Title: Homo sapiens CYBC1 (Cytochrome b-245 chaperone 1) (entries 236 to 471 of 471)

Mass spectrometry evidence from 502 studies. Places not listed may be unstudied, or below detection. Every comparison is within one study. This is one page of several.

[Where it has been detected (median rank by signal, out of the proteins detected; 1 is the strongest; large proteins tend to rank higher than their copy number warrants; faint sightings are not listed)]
  U1 cells (Homo sapiens with Human immunodeficiency virus 1) [rank 3700 of 6400 (1 study)]
  OCI-AML2 cells [rank 3600 of 6100 (1 study)]
  pancreatic islets [rank 3200 of 4700 (1 study)]
  GAMG cells [rank 3900 of 7000 (2 studies, 3400 to 4400)]
  MCF10A cells [rank 4000 of 7200 (3 studies, 3700 to 4600)]
  skin organoid epidermis [rank 3900 of 7100 (1 study)]
  entorhinal cortex [rank 3200 of 4800 (1 study)]
  adrenal gland [rank 3900 of 6900 (2 studies, 2600 to 5200)]
  BT-474 cells [rank 4100 of 7700 (2 studies, 3800 to 4400)]
  SNU-387 cells [rank 3700 of 6300 (2 studies, 3000 to 4500)]
  exocrine pancreas [rank 3900 of 6700 (1 study)]
  HPNE cells [rank 3300 of 4900 (1 study)]
  KM12L4a cells [rank 3500 of 5600 (1 study)]
  cortical organoids [rank 3500 of 5500 (2 studies, 2800 to 4100)]
  cholangiocytes [rank 4100 of 7500 (1 study)]
  kidney tubular epithelial cells [rank 4500 of 9200 (1 study)]
  iPSC-derived astrocytes (Homo sapiens with JC polyomavirus) [rank 4100 of 7600 (1 study)]
  SIG-M5 cells [rank 3600 of 5800 (1 study)]
  HAP1 cells [rank 4400 of 8600 (3 studies, 4100 to 5100)]
  dermal microvascular endothelial cells [rank 3800 of 6500 (1 study)]
  coronary artery endothelial cells [rank 3300 of 4800 (1 study)]
  SKM-1 cells [rank 3700 of 6000 (1 study)]
  ME-1 cells [rank 3600 of 5800 (1 study)]
  Caco-2 cells [rank 4100 of 7400 (1 study)]
  MRC-5 cells (Homo sapiens with Simian adenovirus Y25 with Severe acute respiratory syndrome coronavirus 2) [rank 3700 of 5900 (1 study)]
  myocardium [rank 3700 of 6000 (1 study)]
  prostate cancer cells [rank 4400 of 8400 (2 studies, 3900 to 4900)]
  Huh7 cells (Homo sapiens with SARS coronavirus) [rank 3900 of 6500 (1 study)]
  trophectoderm-like cells [rank 4500 of 8600 (1 study)]
  MOLT-4 cells [rank 3800 of 6100 (1 study)]
  U937 cells [rank 3900 of 6400 (1 study)]
  midbrain organoids [rank 3800 of 6300 (1 study)]
  white matter [rank 4000 of 6900 (1 study)]
  HaCaT cells [rank 4600 of 9000 (2 studies, 4200 to 5000)]
  anterior lens capsule [rank 3600 of 5500 (1 study)]
  MDA-MB-468 cells [rank 4600 of 8800 (2 studies, 3500 to 5700)]
  brain organoids (Homo sapiens with Oropouche virus) [rank 3500 of 5200 (1 study)]
  OCI-AML5 cells [rank 3800 of 5900 (1 study)]
  HEK293T cells [rank 4600 of 8700 (4 studies, 3000 to 5400)]
  PNT1A cells [rank 3600 of 5300 (1 study)]
  HT-1080 cells [rank 4100 of 6900 (2 studies, 3300 to 4900)]
  iPSC-derived cardiac cells [rank 4100 of 6800 (1 study)]
  H441 cells [rank 4300 of 7600 (1 study)]
  granulosa cells [rank 3700 of 5700 (1 study)]
  soleus muscle [rank 3700 of 5800 (1 study)]
  A673 cells [rank 3900 of 6300 (1 study)]
  MRC-5 cells [rank 3800 of 5900 (1 study)]
  placenta barrier model [rank 4200 of 7000 (1 study)]
  HEK293 cells [rank 4300 of 7300 (6 studies, 3000 to 6400)]
  SK-BR-3 cells [rank 3700 of 5600 (1 study)]
  iPSC-derived retinal pigment epithelium [rank 4400 of 7600 (1 study)]
  fibroblasts [rank 4200 of 7200 (2 studies, 3900 to 4600)]
  ML-2 cells [rank 3800 of 5800 (1 study)]
  LNCaP cells [rank 4100 of 6600 (3 studies, 1500 to 5400)]
  iPSC-derived neuronal cells [rank 4400 of 7600 (1 study)]
  KG-1a cells [rank 3900 of 6000 (1 study)]
  SD-1 cells [rank 3800 of 5700 (1 study)]
  SU.86.86 cells [rank 4500 of 7900 (1 study)]
  KG-1 cells [rank 3900 of 6000 (1 study)]
  SK-N-BE(2) cells [rank 4100 of 6600 (2 studies, 3300 to 4900)]
  mesangial cells [rank 4200 of 6800 (1 study)]
  SK-N-BE(2) cells (Homo sapiens with Human alphaherpesvirus 3) [rank 3800 of 5600 (1 study)]
  bone marrow mesenchymal stem cells [rank 4300 of 7100 (1 study)]
  Merkel cell carcinoma xenograft tumor (Homo sapiens with Mus musculus) [rank 5300 of 11000 (1 study)]
  embryonic stem cells [rank 4800 of 9000 (3 studies, 4600 to 5300)]
  HEK293 Flp-In cells [rank 4700 of 8400 (1 study)]
  Ishikawa cells [rank 4200 of 6800 (1 study)]
  HepG2 cells [rank 4500 of 7700 (13 studies, middle half 3000 to 4900)]
  D283 Med cells [rank 5100 of 9600 (1 study)]
  transplanted colon organoids [rank 4300 of 6700 (1 study)]
  OV81.2 cells [rank 4400 of 7200 (1 study)]
  Kasumi-1 cells [rank 4000 of 5900 (1 study)]
  giant cell tumor of bone cells [rank 4400 of 7000 (1 study)]
  K562 cells [rank 4600 of 7500 (6 studies, 2600 to 5500)]
  MIA PaCa-2 cells [rank 4400 of 6800 (3 studies, 4000 to 4500)]
  LS1034 cells [rank 4800 of 7900 (1 study)]
  prefrontal cortex [rank 5000 of 8500 (1 study)]
  hTERT RPE-1 cells [rank 4700 of 7800 (2 studies, 4600 to 4800)]
  kidney cortex [rank 4200 of 6200 (1 study)]
  KM12 cells [rank 4400 of 6700 (1 study)]
  A-498 cells [rank 4700 of 7400 (1 study)]
  NCI-H2030 cells [rank 4300 of 6200 (1 study)]
  osteosarcoma cells [rank 4600 of 7100 (1 study)]
  TIG-3 cells [rank 4500 of 6700 (1 study)]
  MAST109 cells [rank 5200 of 8700 (1 study)]
  BLM cells [rank 4800 of 7700 (1 study)]
  left ventricle [rank 4500 of 6700 (2 studies, 4100 to 4900)]
  LS180 cells [rank 5800 of 11000 (1 study)]
  colon goblet cells [rank 4600 of 6800 (1 study)]
  SW1463 cells [rank 5200 of 8600 (1 study)]
  OECM-1 cells [rank 4600 of 6700 (1 study)]
  LPS141 cells [rank 4600 of 6600 (1 study)]
  BE(2)-C cells [rank 4900 of 7400 (1 study)]
  HFFF2 cells (Homo sapiens with Human betaherpesvirus 5) [rank 4700 of 6800 (1 study)]
  pancreatic neuroendocrine neoplasm [rank 4700 of 7000 (1 study)]
  gastric cancer cell lines [rank 4900 of 7500 (1 study)]
  Ewing sarcoma cells [rank 4900 of 7300 (1 study)]
  RKO cells [rank 4800 of 7100 (2 studies, 4800 to 4900)]
  LM2 cells [rank 4800 of 7100 (1 study)]
  lymphoma cell lines [rank 5500 of 9100 (1 study)]
  induced pluripotent stem cells [rank 5200 of 8000 (6 studies, 4600 to 6100)]
  Huh7 cells [rank 5100 of 7600 (7 studies, 2200 to 6600)]
  colon organoids [rank 5100 of 7400 (1 study)]
  Huh7 cells (Homo sapiens with Severe acute respiratory syndrome coronavirus 2) [rank 5200 of 7600 (1 study)]
  embryoid bodies [rank 5900 of 9500 (1 study)]
  293T cells (Homo sapiens with Severe acute respiratory syndrome coronavirus 2) [rank 5300 of 7600 (1 study)]
  293T cells [rank 5300 of 7600 (1 study)]
  Mast97 cells [rank 5900 of 8700 (1 study)]
  T-REx-293 cells [rank 6000 of 8900 (1 study)]
  iPSC-derived cardiomyocytes [rank 6700 of 11000 (1 study)]
  1321N1 cells [rank 6700 of 11000 (1 study)]
  SK-MEL-28 cells [rank 7500 of 11000 (1 study)]

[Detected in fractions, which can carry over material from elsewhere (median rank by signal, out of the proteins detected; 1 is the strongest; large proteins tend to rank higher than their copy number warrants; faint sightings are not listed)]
  HEK293T cells, REEP5-positive ER membrane vesicles [rank 360 of 3700 (1 study)]
  lung adenocarcinoma cell lines, membranes [rank 340 of 2200 (1 study)]
  THP-1 macrophages, lipid droplets [rank 290 of 1600 (1 study)]
  ascites, extracellular vesicles [rank 520 of 2900 (1 study)]
  myeloma plasma cells, cell surface [rank 490 of 2000 (1 study)]
  Ewing sarcoma xenograft tumors, plasma membrane (Homo sapiens with Mus musculus) [rank 500 of 1800 (1 study)]
  lung, extracellular vesicles [rank 500 of 1800 (1 study)]
  neuroblastoma xenograft, plasma membrane [rank 810 of 4300 (1 study)]
  SH-SY5Y cells, plasma membrane [rank 1100 of 4600 (1 study)]
  IMR-90 cells, soluble fraction [rank 1400 of 7100 (1 study)]
  IMR-5 cells, plasma membrane [rank 1100 of 4500 (1 study)]
  metastatic melanoma tissue, extracellular vesicles [rank 1300 of 6000 (1 study)]
  glioblastoma cells, mitochondria-associated membranes [rank 1900 of 7500 (1 study)]
  IMR-90 cells, insoluble fraction [rank 2000 of 7300 (1 study)]
  A549 cells, early endosomes (Homo sapiens with Influenza A virus) [rank 2100 of 7400 (1 study)]

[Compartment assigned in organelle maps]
  endoplasmic reticulum [Flp-In 293 cells, MRC-5 cells, fibroblasts, U2OS cells, HEK293 cells, iNeurons, A549 cells]

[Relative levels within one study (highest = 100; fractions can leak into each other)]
  biliary tract cancer cell lines 100, central nervous system cancer cell lines 77, breast cancer cell lines 72, bone cancer cell lines 66, down to stomach cancer cell lines 43
  T47D cells 100, HCC1419 cells 88, MDA-MB-157 cells 84, MCF7 cells 75, down to HCC38 cells 54
  KOPN-8 cells cell surface 100, EBV B lymphoblastoid cells cell surface 93, BEL-1 cells cell surface 84, RS4;11 cells cell surface 80, down to SUP-B15 cells cell surface 23
  MM1 cells 100, HL-60 cells 74, MM6 cells 73, Mono-Mac-6 cells 73, down to U-937 cells 15
  COG-LL-355h cells 100, COG-LL-394h cells 94, MHH-CALL-4 cells 87, COG-LL-402h cells 84, down to MOLT-17 cells 38
  TT cells 100, COR-L24 cells 94, KYSE-270 cells 70, SU.86.86 cells 46
  PLC/PRF/5 cells 100, SNU-182 cells 86, Hep3B cells 81, SNU-387 cells 79, down to HuH-6 cells 23
  MCF7 cells 100, Jurkat cells 81, A431 cells 47, SK-MEL-2 cells 45, down to BLM cells 15
  MOLM-16 cells 100, NOMO-1 cells 76, K562 cells 43
  fractions of HEK293T cells: REEP5-positive ER membrane vesicles 100, microsomes 13, whole 5
  fractions of HEK293T cells: SEC61b-positive ER membrane vesicles 100, microsomes 31, whole 11
  fractions of MDA-MB-231 cells: motile vesicles 100, blebbisomes 85, large extracellular vesicles 54, small extracellular vesicles 7

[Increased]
  human 1BR3-hTERT immortalized fibroblasts | 6 Gy irradiation (48 h) vs untreated, in PBRM1 knockout cells | 1.4× (n=2)
  human A549 cells | NS1 G184R vs NS1 G184 virus (dsRNA-binding mutant, F103/M106 background) | 1.6× (n=6)
  human ASC/TERT1 adipose-derived mesenchymal stem cells carrying an empty vector | osteogenic induction for 14 days vs growth medium (day 0), mock control cells | 1.7× (n=3)
  human ASC/TERT1 adipose-derived mesenchymal stem cells carrying a control shRNA vector | osteogenic induction for 14 days vs growth medium (day 0), control shRNA cells | 1.6× (n=3)
  primary normal human bronchial epithelial cells (NHBE) grown in culture | SARS-CoV infection vs mock, both vehicle-treated | quantified only in SARS-CoV vehicle (n=6)
  primary normal human bronchial epithelial cells (NHBE) grown in culture | SARS-CoV-2 infection vs mock, both vehicle-treated | quantified only in SARS-CoV-2 vehicle (n=6)
  brain microvessels isolated from post-mortem human cortex | development group (neonates and infants) vs children and adults | 3.3× (n=10)
  colon mucosa from surgical resections of humans | inflamed Crohn's disease vs non-IBD control | 2.6× (n=8)
  10-week cortical organoids differentiated from human induced pluripotent stem cells vs human induced pluripotent stem cells (UCLiOO017-A-1 line) | cortical organoids (IDMA medium) vs undifferentiated iPSCs | 2.5× (n=3)
  10-week cortical organoids differentiated from human induced pluripotent stem cells vs human induced pluripotent stem cells (UCLiOO017-A-1 line) | cortical organoids (BrainPhys medium) vs undifferentiated iPSCs | 5.8× (n=3)
  cultured human cells (FamC set) | Torin plus ATR inhibitor vs Torin alone | 1.4× (n=4)
  cultured human cells | STM METTL3 inhibitor vs DMSO | 1.7× (n=4)
  human neocortex-derived neuroepithelial stem cell cultures | 60 days of differentiation vs undifferentiated stem cells | 2× (n=3)
  human neocortex-derived neuroepithelial stem cell cultures | 90 days of differentiation vs undifferentiated stem cells | 2× (n=3)
  human HL-60 acute myeloid leukemia cells | venetoclax-azacitidine resistant subline vs parental | 1.9× (n=4)
  human HMC3 microglial cells | Torin2 (24 h) vs DMSO | 2.1× (n=3)
  NP-40-insoluble fraction of human IMR90 lung fibroblasts | replicative senescent vs proliferative, both ATP-supplemented | 2.1× (n=4)
  proliferative early-passage human IMR90 lung fibroblasts | serum starvation (0.01% FBS, 1 day) vs complete medium | 1.6× (n=3)
  human hiPSC-derived Ngn2-induced neurons vs human hiPSCs | Ngn2-induced neurons (18 days) vs hiPSCs | 2.9× (n=2)
  day-12 induced neurons derived from human H9 embryonic stem cells | FAM134A/C double knockout vs wild type | 1.3× (n=3)
  day-12 induced neurons derived from human H9 embryonic stem cells | FAM134A/B/C triple knockout vs wild type | 1.4× (n=3)
  day-12 induced neurons derived from human H9 embryonic stem cells | FAM134A/B/C and TEX264 quadruple knockout vs wild type | 1.4× (n=3)
  human H9 embryonic stem cell-derived induced neurons at day 20 of differentiation | ATG12 knockout vs wild type | 1.4× (n=4)
  human iPSC-derived cells carrying doxycycline-inducible NGN2, cultured feeder-free | day 14 of neuronal induction vs undifferentiated iPSCs | 1.6× (n=3)
  human induced pluripotent stem cells differentiated into keratinocytes in culture | day 17 of differentiation vs day 0 | 1.7× (n=5)
  immortalized human KM155C25 skeletal muscle satellite cells | differentiation day 3 (72 h) vs proliferating myoblasts (day -1) | 1.4× (n=3)
  immortalized human KM155C25 skeletal muscle satellite cells | differentiation day 4 (96 h) vs proliferating myoblasts (day -1) | 1.5× (n=3)
  human LNCaP cells grown in charcoal-stripped serum medium | 10 nM R1881 vs ethanol vehicle | 2.9× (n=3)
  human LNCaP cells | compound T (48 h) vs DMSO | 1.6× (n=3)
  human LUHMES cells differentiated towards neurons in culture | day 15 of differentiation vs day 0, wild type | quantified only in WT day 15 (n=3)
  human MCF10A cells | TGF-β1 (10 days) vs untreated | 1.7× (n=2)
  human MCF7 breast cancer cells | long-term estrogen deprivation vs parental regular medium | 1.6× (n=3)
  human MDA-MB-231 breast cancer cells | palbociclib (7 days) vs DMSO, in serum-containing medium | 2.1× (n=2)
  human MDA-MB-231 breast cancer cells | palbociclib (7 days) vs DMSO, serum-free medium for the last 24 h | 1.5× (n=3)
  human NCI-H1944 lung adenocarcinoma cells | IFN-γ (48 h) vs no IFN-γ, both with negative control siRNA | 1.3× (n=3)
  human OCI-Ly8 diffuse large B cell lymphoma cells | DOT1L inhibitor vs DMSO | 1.6× (n=4)
  human OCI-Ly8 diffuse large B cell lymphoma cells | DOT1L inhibitor plus EZH2 inhibitor vs DMSO | 1.6× (n=4)
  human PC3 prostate cancer cells vs human RWPE-1 benign prostate epithelial cells | PC3 prostate cancer cells vs benign RWPE-1 cells, both in MEM | 2× (n=3)
  human ReNcell neural stem cells differentiated into neurons | day 3 vs day 0 of neuronal induction, 2D culture | 1.6× (n=2)
  human ReNcell neural stem cells differentiated into neurons | day 8 vs day 0 of neuronal induction, 2D culture | 2× (n=2)
  human ReNcell neural stem cells differentiated into neurons | day 18 vs day 0 of neuronal induction, 2D culture | 2.1× (n=2)
  human ReNcell neural stem cells differentiated into neurons | day 8 vs day 0 of neuronal induction, 3D culture | 1.5× (n=2)
  human ReNcell neural stem cells differentiated into neurons | day 18 vs day 0 of neuronal induction, 3D culture | 1.8× (n=2)
  in vitro differentiated human SGBS adipocytes | 10 µM TBBPA vs DMSO (8 days) | 1.5× (n=4)
  human SH-SY5Y neuroblastoma cells | retinoic acid (7 days) vs vehicle | 1.8× (n=3)
  human SH-SY5Y neuroblastoma cells | differentiated vs undifferentiated, wild type | 1.7× (n=3)
  human SH-SY5Y neuroblastoma cells | retinoic acid in 10% FBS for 6 days vs undifferentiated | 3× (n=3)
  human SH-SY5Y neuroblastoma cells | retinoic acid then retinoic acid plus TPA in 10% FBS for 6 days vs undifferentiated | 3.5× (n=3)
  human SH-SY5Y neuroblastoma cells | retinoic acid in 3% FBS for 6 days vs undifferentiated | 2.5× (n=3)
  human SH-SY5Y neuroblastoma cells | retinoic acid then retinoic acid plus TPA in 3% FBS for 6 days vs undifferentiated | 3.2× (n=3)
  human SH-SY5Y neuroblastoma cells | differentiation for 10 days vs undifferentiated, wild type | 2.2× (n=3)
  human SK-N-BE2 neuroblastoma cells expressing Cas9 | MPP8 knockout vs non-targeting control | quantified only in MPP8 knockout (n=3)
  human SW620 colorectal adenocarcinoma cells vs human SW480 colorectal adenocarcinoma cells | SW620 vs SW480 cells | 1.6× (n=3)
  PMA-differentiated human THP-1 macrophages | MVA infection (12 h) vs mock-infected (12 h) | 1.5× (n=2)
  PMA-differentiated human THP-1 macrophages | MVA infection with cytosine arabinoside (12 h) vs mock-infected (12 h) | 1.4× (n=2)
  PMA-differentiated human THP-1 macrophages vs human THP-1 cells | PMA-differentiated M0 macrophages vs undifferentiated THP-1 monocytes | 1.9× (n=3)
  human U937 promonocytic cells | DON vs untreated | 1.4× (n=3)
  human U937 promonocytic cells | DON plus prostratin vs untreated | 1.4× (n=3)
  human VCaP prostate cancer cells after 2 days in hormone-deprived medium | 1 nM R1881 for 14 h vs DMSO | 2× (n=3)
  human VCaP prostate cancer cells after 2 days in hormone-deprived medium | 1 nM R1881 for 28 h vs DMSO | 1.9× (n=3)
  human WaGa Merkel cell carcinoma cells | TA shRNA knockdown vs no knockdown, both with doxycycline for 9 days | quantified only in TA knockdown (n=3)

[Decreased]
  human A549 cells | PR8 wild-type influenza A virus infection vs mock | 1.6× (n=6)
  human A549-ACE2 cells | DZNep vs vehicle, SARS-CoV-2 infected | quantified only in SARS-CoV-2 vehicle (n=4)
  human acute myeloid leukaemia cells | TGS1 knockdown vs control shRNA | 1.5× (n=3)
  primary B cells isolated from human peripheral blood and cultured | EBV infection (2 days) vs uninfected | 1.9× (n=3)
  primary B cells isolated from human peripheral blood and cultured | EBV infection (4 days) vs uninfected | 3.1× (n=3)
  primary B cells isolated from human peripheral blood and cultured | EBV infection (7 days) vs uninfected | 3.5× (n=3)
  primary B cells isolated from human peripheral blood and cultured | EBV infection (14 days) vs uninfected | 3× (n=3)
  primary B cells isolated from human peripheral blood and cultured | EBV infection (28 days) vs uninfected | 2.7× (n=3)
  chromatin fraction of human BLaER1 cells | 24 h after induction vs uninduced, both DMSO vehicle | quantified only in 0 h DMSO (n=3)
  laser-microdissected epithelial cells from human fallopian tube lesions and high-grade serous carcinoma | STIL vs FOXJ1-negative epithelium | 1.6× (n=8)
  human gingival fibroblasts cultured in vitro | HSV-1 infection 36 h vs 0 h | 1.6× (n=3)
  human induced pluripotent stem cells 201B7 vs human dermal fibroblasts HDF1388 in culture | iPSC 201B7 vs parental dermal fibroblasts | 1.9× (n=3)
  membrane proteins from human lung adenocarcinoma cell lines | CL1-5 cell line vs CL1-0 cell line | 2× (n=3)
  human PSN1 pancreatic cancer cells | JNJ-64619178 plus indisulam (96 h) vs DMSO | 1.8× (n=8)
  human RPE1 cells arrested in G1 with palbociclib | enlarged cells vs contact-inhibited cells, both in palbociclib for 6 days | 1.5× (n=3)
  human SK-N-BE2 neuroblastoma cells | VZV infection (48 h) vs uninfected | 1.7× (n=12)
  human SK-N-BE2 neuroblastoma cells | VZV infection (22 h) vs uninfected | 3.3× (n=4)
  human SK-N-BE2 neuroblastoma cells | VZV infection (30 h) vs uninfected | 2× (n=4)
  human U251 glioblastoma cells under continuous temozolomide treatment | temozolomide for 6 days vs untreated | 2.7× (n=5)
  human U-2 OS osteosarcoma cells | CPSF6 knockdown vs non-silencing control, both at 37 °C | 1.5× (n=4)
  human U-2 OS osteosarcoma cells | CPSF6 knockdown vs non-silencing control, both at 39 °C | 1.8× (n=4)
  human U-2 OS osteosarcoma cells | 32 °C vs 37 °C in non-silencing control cells | 1.6× (n=4)

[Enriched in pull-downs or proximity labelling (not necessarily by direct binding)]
  anti-p62 immunoprecipitates from human A549 cells vs IgG control immunoprecipitates from human A549 cells | p62 pull-down vs IgG control, untreated cells | 4.7× (n=4)
  streptavidin pull-downs of surface proximity-biotinylated proteins from human BLM melanoma cells | anti-PD-L1 proximity biotinylation pull-down vs IgG1 isotype control | 4× (n=3)

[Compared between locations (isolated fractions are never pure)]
  archival FFPE triple-negative breast cancer tissue, laser-microdissected cellular neighborhoods | immune-enriched vs tumor-enriched cellular neighborhood | quantified only in immune-enriched (n=4)
  Homo sapiens CD4+ T cells | membrane/organelle fraction vs cytosol, resting cells | 3.1× higher (n=3)
  cortical brain tissue of healthy adult humans | isolated cerebral vessels vs bulk cortical tissue | 4.2× higher (n=4)
  Homo sapiens | foreskin fibroblasts vs H9 embryonic stem cells | 1.5× higher (n=3)
  Homo sapiens | foreskin fibroblasts vs HS980 embryonic stem cells | 1.5× higher (n=3)
  Homo sapiens | HepG2 cells vs PH5CH hepatocytes | 2.3× higher (n=3)
  Homo sapiens | liver sinusoidal endothelial cells vs hepatocytes | 3.5× lower (n=3)
  extracellular vesicles from human MDA-MB-231 breast cancer cells | MoVes vs small EVs | 14× higher (n=3)
  Homo sapiens | skull vs pelvis | 1.6× higher (n=15)
  Homo sapiens | whole adipose tissue vs stromal vascular fraction | 1.7× lower (n=7)

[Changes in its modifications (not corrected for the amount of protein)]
  K87 acetylation (Q9BQA9): human HAP1 cells | HDAC3 knockout with catalytically inactive HDAC3 vs wild type | 1.3× lower (n=3)